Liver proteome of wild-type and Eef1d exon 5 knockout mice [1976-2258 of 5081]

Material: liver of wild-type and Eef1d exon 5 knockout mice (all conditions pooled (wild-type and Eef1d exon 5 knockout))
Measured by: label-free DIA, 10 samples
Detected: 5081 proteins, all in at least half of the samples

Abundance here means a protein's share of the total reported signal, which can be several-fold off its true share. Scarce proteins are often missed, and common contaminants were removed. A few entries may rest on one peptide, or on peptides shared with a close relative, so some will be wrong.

Mrpl4 – Large ribosomal subunit protein uL4m  41 ppm
Rdh10 – Retinol dehydrogenase 10  41 ppm
Abhd3 – Phospholipase ABHD3  41 ppm
Tspo – Translocator protein  41 ppm
Tmem256 – Transmembrane protein 256  41 ppm
Fam234a – Protein FAM234A  41 ppm
Araf – Serine/threonine-protein kinase A-Raf  41 ppm
Sf3a1 – Splicing factor 3A subunit 1  40 ppm
Itih2 – Inter-alpha-trypsin inhibitor heavy chain H2  40 ppm
Vmp1 – Vacuole membrane protein 1  40 ppm
Ufc1 – Ubiquitin-fold modifier-conjugating enzyme 1  40 ppm
Dnajb4 – DnaJ homolog subfamily B member 4  40 ppm
Npepl1 – Probable aminopeptidase NPEPL1  40 ppm
Mt-Cyb – Cytochrome b  40 ppm
Ripor1 – Rho family-interacting cell polarization regulator 1  40 ppm, found in 8 of 10
Des – Desmin  40 ppm
Pepd – Xaa-Pro dipeptidase  40 ppm
Ewsr1 – RNA-binding protein EWS  40 ppm
Dhodh – Dihydroorotate dehydrogenase (quinone), mitochondrial  40 ppm
Rai14 – Ankycorbin  40 ppm
Mybbp1a – Myb-binding protein 1A  40 ppm
Mta2 – Metastasis-associated protein MTA2  40 ppm
Pctp – Phosphatidylcholine transfer protein  40 ppm
Ipo4 – Importin-4  40 ppm
Glrx – Glutaredoxin-1  40 ppm
Krtcap2 – Dolichyl-diphosphooligosaccharide--protein glycosyltransferase subunit KCP2  40 ppm
Bcs1l – Mitochondrial chaperone BCS1  40 ppm
Fbxo22 – F-box only protein 22  40 ppm
Me2 – NAD-dependent malic enzyme, mitochondrial  40 ppm
Slc33a1 – Acetyl-coenzyme A transporter 1  40 ppm
Dio1 – Type I iodothyronine deiodinase  40 ppm
Drg1 – Developmentally-regulated GTP-binding protein 1  40 ppm
Epn1 – Epsin-1  40 ppm
Pex19 – Peroxisomal biogenesis factor 19  40 ppm
Bcl2l13 – Bcl-2-like protein 13  40 ppm
Alg2 – Alpha-1,3/1,6-mannosyltransferase ALG2  40 ppm
Rab10 – Ras-related protein Rab-10  40 ppm
Erlin2 – Erlin-2  40 ppm
Slc25a4 – ADP/ATP translocase 1  40 ppm
Rpl21 – Large ribosomal subunit protein eL21  39 ppm
Pycr3 – Pyrroline-5-carboxylate reductase 3  39 ppm
Tat – Tyrosine aminotransferase  39 ppm
Gamt – Guanidinoacetate N-methyltransferase  39 ppm
Tbcel – Tubulin-specific chaperone cofactor E-like protein  39 ppm
Usp15 – Ubiquitin carboxyl-terminal hydrolase 15  39 ppm
Psap – Prosaposin  39 ppm
Plxnb2 – Plexin-B2  39 ppm
Usp19 – Ubiquitin carboxyl-terminal hydrolase 19  39 ppm
Arl6ip1 – ADP-ribosylation factor-like protein 6-interacting protein 1  39 ppm
Fkbp15 – FK506-binding protein 15  39 ppm
Sf3b3 – Splicing factor 3B subunit 3  39 ppm
Hspbp1 – Hsp70-binding protein 1  39 ppm
Tango2 – Transport and Golgi organization 2 homolog  39 ppm
Plvap – Plasmalemma vesicle-associated protein  39 ppm
Mtco1 – Cytochrome c oxidase subunit 1  39 ppm
Hpcal1 – Hippocalcin-like protein 1  39 ppm
Tmem38b – Trimeric intracellular cation channel type B  39 ppm
Idnk – Probable gluconokinase  39 ppm
Metap1 – Methionine aminopeptidase 1  39 ppm
Fam162a – Protein FAM162A  39 ppm
Tmem214 – Transmembrane protein 214  39 ppm
Micos13 – MICOS complex subunit MIC13  39 ppm
Enpp1 – Ectonucleotide pyrophosphatase/phosphodiesterase family member 1  39 ppm
Parp1 – Poly [ADP-ribose] polymerase 1  39 ppm
Lgals1 – Galectin-1  39 ppm
Tap1 – Antigen peptide transporter 1  39 ppm
Mrps21 – Small ribosomal subunit protein bS21m  39 ppm
Nans – N-acetylneuraminate-9-phosphate synthase  39 ppm
Krt19 – Keratin, type I cytoskeletal 19  39 ppm
Bccip – BRCA2 and CDKN1A-interacting protein  39 ppm
Cavin1 – Caveolae-associated protein 1  39 ppm
Cdv3 – Protein CDV3  39 ppm
Prkaa2 – 5'-AMP-activated protein kinase catalytic subunit alpha-2  39 ppm
Nudcd2 – NudC domain-containing protein 2  39 ppm
Hs1bp3 – HCLS1-binding protein 3  39 ppm
Cpped1 – Serine/threonine-protein phosphatase CPPED1  39 ppm
Btf3l4 – Transcription factor BTF3 homolog 4  39 ppm
Urad – 2-oxo-4-hydroxy-4-carboxy-5-ureidoimidazoline decarboxylase  39 ppm
Gart – Trifunctional purine biosynthetic protein adenosine-3  38 ppm
Dap3 – Small ribosomal subunit protein mS29  38 ppm
Ccar2 – Cell cycle and apoptosis regulator protein 2  38 ppm
Mmaa – Methylmalonic aciduria type A homolog, mitochondrial  38 ppm
Srrm2 – Serine/arginine repetitive matrix protein 2  38 ppm
Hpn – Serine protease hepsin  38 ppm
Eif3m – Eukaryotic translation initiation factor 3 subunit M  38 ppm
Tsg101 – Tumor susceptibility gene 101 protein  38 ppm
Mrpl32 – Large ribosomal subunit protein bL32m  38 ppm
Plaa – Phospholipase A-2-activating protein  38 ppm
Rab1A  38 ppm
Vps45 – Vacuolar protein sorting-associated protein 45  38 ppm
Ccdc47 – PAT complex subunit CCDC47  38 ppm
Actr1b – Beta-centractin  38 ppm
Prmt5 – Protein arginine N-methyltransferase 5  38 ppm
Emc10 – ER membrane protein complex subunit 10  38 ppm
Cd36 – Platelet glycoprotein 4  38 ppm
Sirt3 – NAD-dependent protein deacetylase sirtuin-3  38 ppm
Sec62 – Translocation protein SEC62  38 ppm
Atp6v1d – V-type proton ATPase subunit D  38 ppm
Slc35d1 – Nucleotide sugar transporter SLC35D1  38 ppm
Mat2b – Methionine adenosyltransferase 2 subunit beta  38 ppm
Rbbp4 – Histone-binding protein RBBP4  38 ppm
Grb14 – Growth factor receptor-bound protein 14  38 ppm
Rhoa – Transforming protein RhoA  38 ppm
Atp6v1h – V-type proton ATPase subunit H  38 ppm
Setd3 – Actin-histidine N-methyltransferase  38 ppm
Pef1 – Peflin  38 ppm
Arl3 – ADP-ribosylation factor-like protein 3  37 ppm
Limd1 – LIM domain-containing protein 1  37 ppm, found in 8 of 10
Cnot2 – CCR4-NOT transcription complex subunit 2  37 ppm
Ube4a – Ubiquitin conjugation factor E4 A  37 ppm
Acin1 – Apoptotic chromatin condensation inducer in the nucleus  37 ppm
Lclat1 – Lysocardiolipin acyltransferase 1  37 ppm
Ddx21 – Nucleolar RNA helicase 2  37 ppm
Tmem160 – Transmembrane protein 160  37 ppm
Adam10 – Disintegrin and metalloproteinase domain-containing protein 10  37 ppm
Fth1 – Ferritin heavy chain  37 ppm
Mrpl11 – Large ribosomal subunit protein uL11m  37 ppm
Nup88 – Nuclear pore complex protein Nup88  37 ppm
Lancl1 – Glutathione S-transferase LANCL1  37 ppm
Elovl2 – Very long chain fatty acid elongase 2  37 ppm
Arpc3 – Actin-related protein 2/3 complex subunit 3  37 ppm
Larp4 – La-related protein 4  37 ppm
Mindy1 – Ubiquitin carboxyl-terminal hydrolase MINDY-1  37 ppm
Nfib – Nuclear factor 1 B-type  37 ppm
Tcerg1 – Transcription elongation regulator 1  37 ppm
Blvrb – Flavin reductase (NADPH)  37 ppm
Mrpl19 – Large ribosomal subunit protein bL19m  37 ppm
Gnb2 – Guanine nucleotide-binding protein G(I)/G(S)/G(T) subunit beta-2  37 ppm
Pcnp – PEST proteolytic signal-containing nuclear protein  37 ppm
Mrps15 – Small ribosomal subunit protein uS15m  37 ppm
Ifitm3 – Interferon-induced transmembrane protein 3  37 ppm
Glb1 – Beta-galactosidase  37 ppm
Pik3c3 – Phosphatidylinositol 3-kinase catalytic subunit type 3  37 ppm
Tlcd4 – TLC domain-containing protein 4  37 ppm
Thrap3 – Thyroid hormone receptor-associated protein 3  37 ppm
Irf2bpl – Probable E3 ubiquitin-protein ligase IRF2BPL  37 ppm
Xrn2 – 5'-3' exoribonuclease 2  37 ppm
Hectd1 – E3 ubiquitin-protein ligase HECTD1  37 ppm
Tysnd1 – Peroxisomal leader peptide-processing protease  37 ppm
Ccdc22 – Coiled-coil domain-containing protein 22  37 ppm
Mylk – Myosin light chain kinase, smooth muscle  37 ppm
Rab5b – Ras-related protein Rab-5B  36 ppm
Arhgdib – Rho GDP-dissociation inhibitor 2  36 ppm
Bnip3l – BCL2/adenovirus E1B 19 kDa protein-interacting protein 3-like  36 ppm
Elovl5 – Very long chain fatty acid elongase 5  36 ppm
Ero1b – ERO1-like protein beta  36 ppm
Ilf2 – Interleukin enhancer-binding factor 2  36 ppm
Praf2 – PRA1 family protein 2  36 ppm, found in 8 of 10
Eepd1 – Endonuclease/exonuclease/phosphatase family domain-containing protein 1  36 ppm
Ttn – Titin  36 ppm
Top1 – DNA topoisomerase 1  36 ppm
Pon2 – Serum paraoxonase/arylesterase 2  36 ppm
Puf60 – Poly(U)-binding-splicing factor PUF60  36 ppm
Snrnp200 – U5 small nuclear ribonucleoprotein 200 kDa helicase  36 ppm
Ezr – Ezrin  36 ppm
Psmd8 – 26S proteasome non-ATPase regulatory subunit 8  36 ppm
Pigk – GPI-anchor transamidase  36 ppm
Fis1 – Mitochondrial fission 1 protein  36 ppm
Rfk – Riboflavin kinase  36 ppm, found in 9 of 10
Snrpf – Small nuclear ribonucleoprotein F  36 ppm
Scamp4 – Secretory carrier-associated membrane protein 4  36 ppm
Tnks1bp1 – 182 kDa tankyrase-1-binding protein  36 ppm
H2-Q10 – H-2 class I histocompatibility antigen, Q10 alpha chain  36 ppm
Fn3krp – Ketosamine-3-kinase  36 ppm
Xrcc5 – X-ray repair cross-complementing protein 5  36 ppm
Gorasp1 – Golgi reassembly-stacking protein 1  36 ppm
Serpinb1a – Leukocyte elastase inhibitor A  36 ppm
Agmo – Alkylglycerol monooxygenase  36 ppm
Fam114a2 – Protein FAM114A2  36 ppm
Dazap1 – DAZ-associated protein 1  36 ppm
Tcea1 – Transcription elongation factor A protein 1  36 ppm
Nap1l4 – Nucleosome assembly protein 1-like 4  36 ppm
Lrrc47 – Leucine-rich repeat-containing protein 47  36 ppm
Mtus1 – Microtubule-associated tumor suppressor 1 homolog  36 ppm
Col5a1 – Collagen alpha-1(V) chain  36 ppm
Ehd1 – EH domain-containing protein 1  36 ppm
Abhd16a – Phosphatidylserine lipase ABHD16A  35 ppm
Abcf2 – ATP-binding cassette sub-family F member 2  35 ppm
Trnt1 – CCA tRNA nucleotidyltransferase 1, mitochondrial  35 ppm
Mrps18c – Small ribosomal subunit protein bS18m  35 ppm
Lyrm4 – LYR motif-containing protein 4  35 ppm
Aip – AH receptor-interacting protein  35 ppm
Dnm2 – Dynamin-2  35 ppm
Cdc42bpb – Serine/threonine-protein kinase MRCK beta  35 ppm
Pcdhb14 – Protocadherin beta-14  35 ppm, found in 8 of 10
Mrps9 – Small ribosomal subunit protein uS9m  35 ppm
Zc3hav1 – Zinc finger CCCH-type antiviral protein 1  35 ppm
Tmed4 – Transmembrane emp24 domain-containing protein 4  35 ppm
Txndc15 – Thioredoxin domain-containing protein 15  35 ppm
Cul4b – Cullin-4B  35 ppm
Srp14 – Signal recognition particle 14 kDa protein  35 ppm
Gimap4 – GTPase IMAP family member 4  35 ppm
Ubqln1 – Ubiquilin-1  35 ppm
Clptm1 – Putative lipid scramblase CLPTM1  35 ppm
Slco2b1 – Solute carrier organic anion transporter family member 2B1  35 ppm
Mfn2 – Mitofusin-2  35 ppm
Tmlhe – Trimethyllysine dioxygenase, mitochondrial  35 ppm
Pfdn2 – Prefoldin subunit 2  35 ppm
Ubxn4 – UBX domain-containing protein 4  35 ppm
Arrb2 – Beta-arrestin-2  35 ppm
Srsf5 – Serine/arginine-rich splicing factor 5  35 ppm
Eng – Endoglin  35 ppm
Sec23ip – SEC23-interacting protein  35 ppm
Cpne1 – Copine-1  35 ppm
Dnajc19 – Mitochondrial import inner membrane translocase subunit TIM14  35 ppm
Adprs – ADP-ribosylhydrolase ARH3  35 ppm
Fcer1g – High affinity immunoglobulin epsilon receptor subunit gamma  35 ppm
Stxbp2 – Syntaxin-binding protein 2  34 ppm
C5 – Complement C5  34 ppm
Yars2 – Tyrosine--tRNA ligase, mitochondrial  34 ppm
Ndufaf3 – NADH dehydrogenase [ubiquinone] 1 alpha subcomplex assembly factor 3  34 ppm
Alg10b – Dol-P-Glc:Glc(2)Man(9)GlcNAc(2)-PP-Dol alpha-1,2-glucosyltransferase  34 ppm
Cyfip1 – Cytoplasmic FMR1-interacting protein 1  34 ppm
Dcps – m7GpppX diphosphatase  34 ppm
Mpi – Mannose-6-phosphate isomerase  34 ppm
Bdh2 – Dehydrogenase/reductase SDR family member 6  34 ppm
Parva – Alpha-parvin  34 ppm
Pex14 – Peroxisomal membrane protein PEX14  34 ppm
Atxn7l3b – Ataxin-7-like protein 3B  34 ppm
Osbpl9 – Oxysterol-binding protein-related protein 9  34 ppm
Plch1 – 1-phosphatidylinositol 4,5-bisphosphate phosphodiesterase eta-1  34 ppm
Septin2 – Septin-2  34 ppm
Hmgb2 – High mobility group protein B2  34 ppm
Trim14 – Tripartite motif-containing protein 14  34 ppm
Agfg2 – Arf-GAP domain and FG repeat-containing protein 2  34 ppm
Sart1 – U4/U6.U5 tri-snRNP-associated protein 1  34 ppm
Cr1l – Complement component receptor 1-like protein  34 ppm
Adpgk – ADP-dependent glucokinase  34 ppm
Mvd – Diphosphomevalonate decarboxylase  34 ppm
S100a9 – Protein S100-A9  34 ppm
Abi1 – Abl interactor 1  34 ppm
Psmb1 – Proteasome subunit beta type-1  34 ppm
Cops6 – COP9 signalosome complex subunit 6  34 ppm
Trim25 – E3 ubiquitin/ISG15 ligase TRIM25  34 ppm
Pgm3 – Phosphoacetylglucosamine mutase  34 ppm
Fndc3a – Fibronectin type-III domain-containing protein 3A  34 ppm
Rer1 – Protein RER1  34 ppm
Mrpl34 – Large ribosomal subunit protein bL34m  34 ppm
Cideb – Lipid transferase CIDEB  34 ppm
Smap1 – Stromal membrane-associated protein 1  34 ppm
Srr – Serine racemase  34 ppm
Cyp2u1 – Cytochrome P450 2U1  34 ppm
Arih1 – E3 ubiquitin-protein ligase ARIH1  34 ppm
Mrpl43 – Large ribosomal subunit protein mL43  34 ppm
Ilf3 – Interleukin enhancer-binding factor 3  34 ppm
Msmo1 – Methylsterol monooxygenase 1  34 ppm
Tbc1d9b – TBC1 domain family member 9B  33 ppm
Xpnpep3 – Xaa-Pro aminopeptidase 3  33 ppm
Gjb1 – Gap junction beta-1 protein  33 ppm
Lamtor2 – Ragulator complex protein LAMTOR2  33 ppm
Trank1 – TPR and ankyrin repeat-containing protein 1  33 ppm
Ambp – Protein AMBP  33 ppm
Snf8 – Vacuolar-sorting protein SNF8  33 ppm
Cacybp – Calcyclin-binding protein  33 ppm
Cnih4 – Protein cornichon homolog 4  33 ppm
Ppie – Peptidyl-prolyl cis-trans isomerase E  33 ppm
Pts – 6-pyruvoyl tetrahydrobiopterin synthase  33 ppm
Rad23a – UV excision repair protein RAD23 homolog A  33 ppm
Miga2 – Mitoguardin 2  33 ppm
Uqcrq – Cytochrome b-c1 complex subunit 8  33 ppm
Myh11 – Myosin-11  33 ppm
Dbnl – Drebrin-like protein  33 ppm
Vamp8 – Vesicle-associated membrane protein 8  33 ppm
Mapk1 – Mitogen-activated protein kinase 1  33 ppm
Necap1 – Adaptin ear-binding coat-associated protein 1  33 ppm
Reep3 – Receptor expression-enhancing protein 3  33 ppm
Lhpp – Phospholysine phosphohistidine inorganic pyrophosphate phosphatase  33 ppm
Scfd2 – Sec1 family domain-containing protein 2  32 ppm
Slc25a51 – Mitochondrial nicotinamide adenine dinucleotide transporter SLC25A51  32 ppm
Cnot1 – CCR4-NOT transcription complex subunit 1  32 ppm
Rptor – Regulatory-associated protein of mTOR  32 ppm
Rnf114 – E3 ubiquitin-protein ligase RNF114  32 ppm
Abcb8 – Mitochondrial potassium channel ATP-binding subunit  32 ppm
Pcmt1 – Protein-L-isoaspartate(D-aspartate) O-methyltransferase  32 ppm
Rars2 – Probable arginine--tRNA ligase, mitochondrial  32 ppm
Eml4 – Echinoderm microtubule-associated protein-like 4  32 ppm
Smap2 – Stromal membrane-associated protein 2  32 ppm
Rplp1 – Large ribosomal subunit protein P1  32 ppm
Sdsl – Serine dehydratase-like  32 ppm
Ssrp1 – FACT complex subunit SSRP1  32 ppm
Zbtb20 – Zinc finger and BTB domain-containing protein 20  32 ppm
Gadd45gip1 – Large ribosomal subunit protein mL64  32 ppm
Dpysl2 – Dihydropyrimidinase-related protein 2  32 ppm